## Lancl3 – LanC-like protein 3, Rattus norvegicus

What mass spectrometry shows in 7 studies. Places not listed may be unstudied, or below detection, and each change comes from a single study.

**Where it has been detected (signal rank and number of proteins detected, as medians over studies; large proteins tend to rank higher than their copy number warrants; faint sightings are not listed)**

- PC12 cells; rank 2100 of 3900 (1 study)
- cultured neuronal cells; rank 2700 of 6300 (1 study)
- trigeminal ganglion; rank 3100 of 4800 (1 study)
- cerebellar white matter; rank 3200 of 4900 (1 study)
- hippocampus; rank 5000 of 8500 (2 studies, 4500 to 5400)
- frontal cortex; rank 4400 of 6700 (1 study)